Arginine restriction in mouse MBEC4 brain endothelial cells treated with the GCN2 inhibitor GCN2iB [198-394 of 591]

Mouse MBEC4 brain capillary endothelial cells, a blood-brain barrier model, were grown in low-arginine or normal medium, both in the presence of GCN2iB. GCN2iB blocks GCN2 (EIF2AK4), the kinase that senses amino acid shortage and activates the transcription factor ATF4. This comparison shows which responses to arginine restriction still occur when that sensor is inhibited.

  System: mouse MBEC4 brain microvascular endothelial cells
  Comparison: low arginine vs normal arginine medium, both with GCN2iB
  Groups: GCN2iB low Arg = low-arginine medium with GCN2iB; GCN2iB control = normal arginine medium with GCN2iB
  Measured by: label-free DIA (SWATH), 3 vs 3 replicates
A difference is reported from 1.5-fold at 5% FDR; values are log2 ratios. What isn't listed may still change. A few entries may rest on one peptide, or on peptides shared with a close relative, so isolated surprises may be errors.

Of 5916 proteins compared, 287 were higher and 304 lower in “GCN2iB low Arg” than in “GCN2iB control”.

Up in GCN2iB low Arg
  Usp36, Ubiquitin carboxyl-terminal hydrolase 36; +0.8, 3/3 agree, q=9e-05
  Prkrip1, PRKR-interacting protein 1; +0.8, 3/3 agree, q=0.0002
  Fsaf1, 40S small subunit processome assembly factor 1; +0.8, 3/3 agree, q=1e-05
  Rbm19, Probable RNA-binding protein 19; +0.8, 3/3 agree, q=5e-06
  Ccdc137, Coiled-coil domain-containing protein 137; +0.8, 3/3 agree, q=2e-05
  Imp4, U3 small nucleolar ribonucleoprotein protein IMP4; +0.8, 3/3 agree, q=1e-06
  Hmga2, High mobility group protein HMGI-C; +0.8, 3/3 agree, q=5e-05
  Cdc123, Translation initiation factor eIF2 assembly protein; +0.8, 3/3 agree, q=7e-07
  Carhsp1, Calcium-regulated heat stable protein 1; +0.8, 3/3 agree, q=8e-07
  Knop1, Lysine-rich nucleolar protein 1; +0.8, 3/3 agree, q=2e-05
  Plcl2, Inactive phospholipase C-like protein 2; +0.8, 3/3 agree, q=0.008
  Utp6, U3 small nucleolar RNA-associated protein 6 homolog; +0.8, 3/3 agree, q=4e-06
  Resf1, Retroelement silencing factor 1; +0.8, 3/3 agree, q=0.002
  Ddx18, ATP-dependent RNA helicase DDX18; +0.8, 3/3 agree, q=7e-07
  Gpx4, Phospholipid hydroperoxide glutathione peroxidase GPX4; +0.8, 3/3 agree, q=7e-07
  Lsm12, Protein LSM12; +0.8, 3/3 agree, q=7e-06
  Abt1, Activator of basal transcription 1; +0.8, 3/3 agree, q=2e-05
  Psrc1, Proline/serine-rich coiled-coil protein 1; +0.8, 3/3 agree, q=3e-05
  Polr1e, DNA-directed RNA polymerase I subunit RPA49; +0.8, 3/3 agree, q=0.0003
  Sdad1, Protein SDA1 homolog; +0.8, 3/3 agree, q=8e-06
  Nmd3, 60S ribosomal export protein NMD3; +0.8, 3/3 agree, q=5e-06
  Mob1a/Mob1b, MOB kinase activator 1A; +0.8, 3/3 agree, q=8e-07
  Nop14, Nucleolar protein 14; +0.8, 3/3 agree, q=2e-06
  Plaur, Urokinase plasminogen activator surface receptor; +0.8, 3/3 agree, q=0.001
  Krr1, KRR1 small subunit processome component homolog; +0.8, 3/3 agree, q=2e-06
  Naf1, H/ACA ribonucleoprotein complex non-core subunit NAF1; +0.8, 3/3 agree, q=6e-05
  Fth1, Ferritin heavy chain; +0.8, 3/3 agree, q=0.0003
  Cebpz, CCAAT/enhancer-binding protein zeta; +0.8, 3/3 agree, q=4e-06
  Ubtf, Nucleolar transcription factor 1; +0.8, 3/3 agree, q=8e-07
  Pnpla2, Patatin-like phospholipase domain-containing protein 2; +0.8, 3/3 agree, q=4e-05
  Ipo7, Importin-7; +0.8, 3/3 agree, q=2e-06
  Ddx56, Probable ATP-dependent RNA helicase DDX56; +0.8, 3/3 agree, q=3e-06
  Timm8a1, Mitochondrial import inner membrane translocase subunit Tim8 A; +0.8, 3/3 agree, q=2e-06
  Tpd52l1, Tumor protein D53; +0.8, 3/3 agree, q=0.007
  App, Amyloid-beta precursor protein; +0.8, 3/3 agree, q=1e-05
  Asf1b, Histone chaperone ASF1B; +0.8, 3/3 agree, q=2e-06
  Polr3d, DNA-directed RNA polymerase III subunit RPC4; +0.7, 3/3 agree, q=0.001
  Map1lc3b/Map1lc3a, Microtubule-associated protein 1 light chain 3 beta; +0.7, 3/3 agree, q=3e-06
  Rbms1, RNA-binding motif, single-stranded-interacting protein 1; +0.7, 3/3 agree, q=1e-06
  Rrp12, RRP12-like protein; +0.7, 3/3 agree, q=9e-07
  Lancl3, LanC-like protein 3; +0.7, 3/3 agree, q=0.0003
  Nfyb, Nuclear transcription factor Y subunit beta; +0.7, 3/3 agree, q=2e-05
  Bmp2k, BMP-2-inducible protein kinase; +0.7, 3/3 agree, q=6e-05
  Cbx4, E3 SUMO-protein ligase CBX4; +0.7, 3/3 agree, q=0.007
  Prmt3, Protein arginine N-methyltransferase 3; +0.7, 3/3 agree, q=9e-07
  Anln, Anillin; +0.7, 3/3 agree, q=9e-07
  Utp3, Something about silencing protein 10; +0.7, 3/3 agree, q=7e-06
  Bcl7b, B-cell CLL/lymphoma 7 protein family member B; +0.7, 3/3 agree, q=0.0002
  Rangap1, Ran GTPase-activating protein 1; +0.7, 3/3 agree, q=1e-06
  Eif5a2/Eif5a, Eukaryotic translation initiation factor 5A-2; +0.7, 3/3 agree, q=1e-06
  Taf11, Transcription initiation factor TFIID subunit 11; +0.7, 3/3 agree, q=0.0001
  Paip2, Polyadenylate-binding protein-interacting protein 2; +0.7, 3/3 agree, q=5e-05
  Timm22, Mitochondrial import inner membrane translocase subunit Tim22; +0.7, 3/3 agree, q=0.0002
  Q8VCE4, Uncharacterized protein C9orf40 homolog; +0.7, 3/3 agree, q=1e-05
  Bzw1, eIF5-mimic protein 2; +0.7, 3/3 agree, q=1e-06
  Rabac1, Prenylated Rab acceptor protein 1; +0.7, 3/3 agree, q=8e-05
  Tgfb1i1, Transforming growth factor beta-1-induced transcript 1 protein; +0.7, 3/3 agree, q=0.0003
  Ube2c, Ubiquitin-conjugating enzyme E2 C; +0.7, 3/3 agree, q=2e-05
  Itprip, Inositol 1,4,5-trisphosphate receptor-interacting protein; +0.7, 3/3 agree, q=0.005
  Mrto4, mRNA turnover protein 4 homolog; +0.7, 3/3 agree, q=1e-06
  Maco1, Macoilin; +0.7, 3/3 agree, q=0.004
  Pa2g4, Proliferation-associated protein 2G4; +0.7, 3/3 agree, q=1e-06
  Nap1l1, Nucleosome assembly protein 1-like 1; +0.7, 3/3 agree, q=9e-07
  Tbl3, Transducin beta-like protein 3; +0.7, 3/3 agree, q=4e-06
  Dhx33, ATP-dependent RNA helicase DHX33; +0.7, 3/3 agree, q=1e-05
  Mafg, Transcription factor MafG; +0.7, 3/3 agree, q=0.002
  Wdr36, WD repeat domain 36; +0.7, 3/3 agree, q=1e-06
  Nfat5, Nuclear factor of activated T-cells 5; +0.7, 3/3 agree, q=2e-05
  Pwp2, Periodic tryptophan protein 2 homolog; +0.7, 3/3 agree, q=2e-06
  Bcat1, Branched-chain-amino-acid aminotransferase, cytosolic; +0.7, 3/3 agree, q=1e-06
  Cd99, CD99 antigen; +0.7, 3/3 agree, q=0.0006
  Eif4g2, Eukaryotic translation initiation factor 4 gamma 2; +0.7, 3/3 agree, q=1e-06
  Ifrd2, Interferon-related developmental regulator 2; +0.7, 3/3 agree, q=0.0001
  Cd63, CD63 antigen; +0.7, 3/3 agree, q=8e-06
  Hgh1, Protein HGH1 homolog; +0.7, 3/3 agree, q=2e-06
  Ncl, Nucleolin; +0.7, 3/3 agree, q=1e-06
  Wdr3, WD repeat-containing protein 3; +0.7, 3/3 agree, q=1e-06
  Tnfaip2, Tumor necrosis factor alpha-induced protein 2; +0.7, 3/3 agree, q=0.001
  Rpl7l1, Large ribosomal subunit protein uL30-like 1; +0.7, 3/3 agree, q=6e-06
  Utp18, U3 small nucleolar RNA-associated protein 18 homolog; +0.7, 3/3 agree, q=7e-06
  Rpl36a, Large ribosomal subunit protein eL42; +0.7, 3/3 agree, q=0.03
  Dhps, Deoxyhypusine synthase; +0.7, 3/3 agree, q=0.0003
  Tmem129, E3 ubiquitin-protein ligase TM129; +0.7, 3/3 agree, q=0.01
  Cyb5b, Cytochrome b5 type B; +0.7, 3/3 agree, q=0.002
  Rad23b, UV excision repair protein RAD23 homolog B; +0.7, 3/3 agree, q=3e-06
  Hsph1, Heat shock protein 105 kDa; +0.7, 3/3 agree, q=1e-06
  Irf2bpl, Probable E3 ubiquitin-protein ligase IRF2BPL; +0.7, 3/3 agree, q=7e-05
  Rad51, DNA repair protein RAD51 homolog 1; +0.7, 3/3 agree, q=1e-05
  Eif1b/Eif1, Eukaryotic translation initiation factor 1b; +0.7, 3/3 agree, q=1e-06
  Nubp1, Cytosolic Fe-S cluster assembly factor NUBP1; +0.7, 3/3 agree, q=4e-06
  Dnttip2, Deoxynucleotidyltransferase terminal-interacting protein 2; +0.7, 3/3 agree, q=2e-05
  Ifrd1, Interferon-related developmental regulator 1; +0.7, 3/3 agree, q=0.0001
  Asb6, Ankyrin repeat and SOCS box protein 6; +0.7, 3/3 agree, q=2e-05
  Foxj3, Forkhead box protein J3; +0.7, 3/3 agree, q=0.0003
  Parvb, Beta-parvin; +0.7, 3/3 agree, q=0.001
  Set, Protein SET; +0.7, 3/3 agree, q=1e-06
  Dlgap4, Disks large-associated protein 4; +0.7, 3/3 agree, q=2e-05
  Zc3h15, Zinc finger CCCH domain-containing protein 15; +0.7, 3/3 agree, q=4e-06
  Rsl1d1, Ribosomal L1 domain-containing protein 1; +0.7, 3/3 agree, q=1e-06

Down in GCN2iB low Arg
  Arhgef11, Rho guanine nucleotide exchange factor (GEF) 11; -0.8, 2/2 agree, q=0.01
  Pwwp3a, PWWP domain-containing DNA repair factor 3A; -0.8, 3/3 agree, q=0.0002
  Acsf3, Malonate--CoA ligase ACSF3, mitochondrial; -0.8, 3/3 agree, q=0.0002
  Usp8, Ubiquitin carboxyl-terminal hydrolase 8; -0.8, 3/3 agree, q=1e-05
  Fam234a, Protein FAM234A; -0.8, 3/3 agree, q=0.008
  Ssbp3/Ssbp2, Single-stranded DNA-binding protein 3; -0.8, 3/3 agree, q=0.0002
  H2-L, H-2 class I histocompatibility antigen, L-D alpha chain; -0.8, 3/3 agree, q=4e-05
  Derl1, Derlin-1; -0.8, 3/3 agree, q=6e-06
  Hmces, Abasic site processing protein HMCES; -0.8, 3/3 agree, q=0.001
  Gaa, Lysosomal alpha-glucosidase; -0.8, 3/3 agree, q=1e-05
  Msmo1, Methylsterol monooxygenase 1; -0.8, 3/3 agree, q=6e-07
  Nmi, N-myc-interactor; -0.8, 2/2 agree, q=0.001
  Zfand6, AN1-type zinc finger protein 6; -0.8, 3/3 agree, q=0.0003
  Wdr90, WD repeat-containing protein 90; -0.8, 3/3 agree, q=0.006
  Lage3, EKC/KEOPS complex subunit Lage3; -0.8, 3/3 agree, q=0.0001
  Gstt1, Glutathione S-transferase theta-1; -0.8, 3/3 agree, q=9e-06
  Nherf2, Na(+)/H(+) exchange regulatory cofactor NHE-RF2; -0.8, 3/3 agree, q=2e-06
  Fam3a, Protein FAM3A; -0.8, 3/3 agree, q=0.0002
  Dpp7, Dipeptidyl peptidase 2; -0.8, 3/3 agree, q=5e-06
  Aamdc, Mth938 domain-containing protein; -0.8, 3/3 agree, q=6e-05
  Ppt1, Palmitoyl-protein thioesterase 1; -0.8, 3/3 agree, q=8e-06
  Sun2, SUN domain-containing protein 2; -0.8, 3/3 agree, q=6e-07
  Grn, Progranulin; -0.8, 3/3 agree, q=4e-06
  Tsc22d4, TSC22 domain family protein 4; -0.8, 3/3 agree, q=1e-05
  Parp10, Protein mono-ADP-ribosyltransferase PARP10; -0.8, 2/2 agree, q=0.0005
  Enpp4, Bis(5'-adenosyl)-triphosphatase enpp4; -0.8, 3/3 agree, q=8e-06
  Tspan6, Tetraspanin-6; -0.8, 3/3 agree, q=1e-05
  Nudt16l1, Tudor-interacting repair regulator protein; -0.8, 3/3 agree, q=1e-05
  Rassf7, Ras association domain-containing protein 7; -0.8, 3/3 agree, q=0.0006
  Glt8d1, Glycosyltransferase 8 domain-containing protein 1; -0.8, 3/3 agree, q=0.0001
  Wdr81, WD repeat-containing protein 81; -0.8, 3/3 agree, q=0.0009
  Ibtk, Inhibitor of Bruton tyrosine kinase; -0.8, 2/2 agree, q=0.007
  Rfx5, DNA-binding protein Rfx5; -0.8, 3/3 agree, q=0.02
  Akt2/Akt3/Akt1, RAC-beta serine/threonine-protein kinase; -0.8, 3/3 agree, q=3e-05
  P2rx4, P2X purinoceptor 4; -0.8, 3/3 agree, q=3e-05
  Bcas3, BCAS3 microtubule associated cell migration factor; -0.8, 3/3 agree, q=0.0002
  Eif4ebp2, Eukaryotic translation initiation factor 4E-binding protein 2; -0.8, 3/3 agree, q=6e-05
  Neu1, Sialidase-1; -0.8, 3/3 agree, q=8e-06
  Nudt7, Peroxisomal coenzyme A diphosphatase NUDT7; -0.8, 3/3 agree, q=0.003
  Nf1, Neurofibromin; -0.8, 3/3 agree, q=0.0005
  Eno3, Beta-enolase; -0.8, 3/3 agree, q=2e-06
  Atad2, ATPase family AAA domain-containing protein 2; -0.8, 3/3 agree, q=2e-06
  Hltf, Helicase-like transcription factor; -0.8, 2/2 agree, q=0.02
  Arhgef12, Rho guanine nucleotide exchange factor 12; -0.8, 3/3 agree, q=0.0002
  Man2b2, Epididymis-specific alpha-mannosidase; -0.8, 3/3 agree, q=3e-06
  Armcx3, Armadillo repeat-containing X-linked protein 3; -0.8, 3/3 agree, q=2e-05
  Nfu1, NFU1 iron-sulfur cluster scaffold homolog, mitochondrial; -0.8, 3/3 agree, q=5e-06
  Mtmr3, Phosphatidylinositol-3,5-bisphosphate 3-phosphatase MTMR3; -0.7, 3/3 agree, q=0.001
  Cgnl1, Cingulin-like protein 1; -0.7, 3/3 agree, q=0.0002
  Arhgef25, Rho guanine nucleotide exchange factor 25; -0.7, 3/3 agree, q=0.0008
  Ctsl, Procathepsin L; -0.7, 3/3 agree, q=1e-06
  Acadm, Medium-chain specific acyl-CoA dehydrogenase, mitochondrial; -0.7, 3/3 agree, q=9e-07
  Borcs5, BLOC-1-related complex subunit 5; -0.7, 3/3 agree, q=0.0007
  Gstm6, Glutathione S-transferase Mu 6; -0.7, 3/3 agree, q=0.0002
  Rab5b, Ras-related protein Rab-5B; -0.7, 3/3 agree, q=0.0001
  Kifap3, Kinesin-associated protein 3; -0.7, 3/3 agree, q=0.001
  Slc44a1, Choline transporter-like protein 1; -0.7, 3/3 agree, q=4e-05
  Tmem176b, Transmembrane protein 176B; -0.7, 3/3 agree, q=5e-06
  Eci1, Enoyl-CoA delta isomerase 1, mitochondrial; -0.7, 3/3 agree, q=8e-07
  Spg21, Maspardin; -0.7, 3/3 agree, q=6e-06
  Col1a1, Collagen alpha-1(I) chain; -0.7, 3/3 agree, q=7e-06
  Cp, Ceruloplasmin; -0.7, 2/2 agree, q=0.04
  Tprn, Taperin; -0.7, 3/3 agree, q=0.02
  Coq9, Ubiquinone biosynthesis protein COQ9, mitochondrial; -0.7, 3/3 agree, q=2e-05
  Riok2, Serine/threonine-protein kinase RIO2; -0.7, 3/3 agree, q=7e-05
  Xylt2, Xylosyltransferase 2; -0.7, 3/3 agree, q=0.03
  Klhl22, Kelch-like protein 22; -0.7, 2/2 agree, q=0.005
  Mark3, MAP/microtubule affinity-regulating kinase 3; -0.7, 3/3 agree, q=0.0004
  Phaf1, Phagosome assembly factor 1; -0.7, 3/3 agree, q=0.01
  Ammecr1, Nuclear protein AMMECR1; -0.7, 3/3 agree, q=0.0002
  Nrm, Nurim; -0.7, 3/3 agree, q=4e-06
  Nktr, NK-tumor recognition protein; -0.7, 3/3 agree, q=0.0004
  Nek1, Serine/threonine-protein kinase Nek1; -0.7, 2/2 agree, q=0.01
  Thbs1, Thrombospondin-1; -0.7, 3/3 agree, q=0.01
  Fbxo3, F-box only protein 3; -0.7, 3/3 agree, q=0.0004
  Clcn7, H(+)/Cl(-) exchange transporter 7; -0.7, 3/3 agree, q=6e-06
  Paox, Peroxisomal N(1)-acetyl-spermine/spermidine oxidase; -0.7, 3/3 agree, q=0.003
  Acss2, Acetyl-coenzyme A synthetase, cytoplasmic; -0.7, 3/3 agree, q=0.0002
  Lig1, DNA ligase 1; -0.7, 3/3 agree, q=1e-06
  Plekhg5, Pleckstrin homology domain-containing family G member 5; -0.7, 2/2 agree, q=0.001
  Nfkb1, Nuclear factor NF-kappa-B p105 subunit; -0.7, 3/3 agree, q=6e-05
  Scrn1, Secernin-1; -0.7, 3/3 agree, q=1e-06
  Sphk2, Sphingosine kinase 2; -0.7, 3/3 agree, q=0.001
  Fads1, Acyl-CoA (8-3)-desaturase; -0.7, 3/3 agree, q=2e-06
  Mrps18c, Small ribosomal subunit protein bS18m; -0.7, 3/3 agree, q=0.01
  Gcdh, Glutaryl-CoA dehydrogenase, mitochondrial; -0.7, 3/3 agree, q=1e-06
  Cdt1, DNA replication factor Cdt1; -0.7, 3/3 agree, q=0.002
  Scarb2, Lysosome membrane protein 2; -0.7, 3/3 agree, q=1e-05
  Hook2, Protein Hook homolog 2; -0.7, 3/3 agree, q=0.001
  Alkbh5, RNA demethylase ALKBH5; -0.7, 3/3 agree, q=0.002
  Agpat3, 1-acyl-sn-glycerol-3-phosphate acyltransferase gamma; -0.7, 3/3 agree, q=5e-05
  Sparc, SPARC; -0.7, 3/3 agree, q=5e-05
  Flot1, Flotillin-1; -0.7, 3/3 agree, q=1e-05
  Mtarc2, Mitochondrial amidoxime reducing component 2; -0.7, 3/3 agree, q=3e-06
  Amdhd2, N-acetylglucosamine-6-phosphate deacetylase; -0.7, 3/3 agree, q=0.0004
  Col4a2, Collagen alpha-2(IV) chain; -0.7, 3/3 agree, q=6e-05
  Mrm3, rRNA methyltransferase 3, mitochondrial; -0.7, 3/3 agree, q=0.0007
  Serhl, Serine hydrolase-like protein; -0.7, 3/3 agree, q=0.0005